## XP_017278630.1 – MICOS complex subunit MIC60 in Kryptolebias marmoratus

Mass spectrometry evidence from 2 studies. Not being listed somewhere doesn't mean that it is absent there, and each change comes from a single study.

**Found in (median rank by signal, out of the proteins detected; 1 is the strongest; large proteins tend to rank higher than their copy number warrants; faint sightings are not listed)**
• brain — rank 270 of 810 (1 study)
• liver — rank 370 of 800 (1 study)
• forebrain — rank 700 of 1200 (1 study)